Title: Chlorophyll a-b binding protein, chloroplastic (LOC_Os11g13890) in Oryza sativa

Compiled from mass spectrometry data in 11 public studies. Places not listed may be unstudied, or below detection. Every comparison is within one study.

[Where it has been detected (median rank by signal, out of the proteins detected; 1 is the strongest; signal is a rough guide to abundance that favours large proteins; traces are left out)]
* leaf  #75 of 6800 (6 studies, 13 to 950)
* shoot (Oryza sativa with Rhizoctonia solani)  #63 of 4300 (1 study)
* leaf (Oryza sativa with Schizotetranychus oryzae)  #24 of 510 (1 study)
* shoot  #77 of 4300 (1 study)
* leaf (Oryza sativa with Magnaporthe oryzae)  #68 of 2300 (1 study)
* seedling  #140 of 4200 (1 study)
* anther  #1100 of 1700 (1 study)
* seed  #3400 of 6000 (1 study)

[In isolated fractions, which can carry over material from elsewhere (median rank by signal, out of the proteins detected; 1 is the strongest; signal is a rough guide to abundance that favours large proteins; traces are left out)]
* chloroplasts, membranes  #13 of 440 (1 study)
* shoot, extracellular vesicles (Oryza sativa with Rhizoctonia solani)  #78 of 3300 (1 study)
* shoot, extracellular vesicles  #140 of 3900 (1 study)
* leaf, plasma membrane  #540 of 2000 (1 study)

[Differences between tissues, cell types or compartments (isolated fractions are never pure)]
* seed vs leaf [Oryza sativa]: 45x lower (n=3)